Uncharacterized protein (SNRPB2), Cavia porcellus

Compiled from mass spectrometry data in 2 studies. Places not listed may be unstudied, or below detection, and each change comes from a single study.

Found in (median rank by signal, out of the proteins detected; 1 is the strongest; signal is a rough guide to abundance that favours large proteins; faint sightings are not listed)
  retina — no. 1400 of 6600 (1 study)
  sclera — no. 2100 of 6100 (1 study)
  choroid — no. 3000 of 6700 (1 study)

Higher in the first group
  aortic constriction plus isoproterenol heart failure vs sham control — left ventricle free wall of guinea pig hearts — 1.3x (n=4)